# Os03g0370400 (Os03g0370400 protein), Oryza sativa

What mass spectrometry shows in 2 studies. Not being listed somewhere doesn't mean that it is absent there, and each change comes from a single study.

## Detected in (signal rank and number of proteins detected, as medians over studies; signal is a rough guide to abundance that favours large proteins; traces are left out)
• leaf [no. 2300 of 7700 (2 studies, 1800 to 2900)]
• seed [no. 3400 of 6000 (1 study)]

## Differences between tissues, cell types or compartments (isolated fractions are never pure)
• seed vs leaf — Oryza sativa — 2.7× lower (n=3)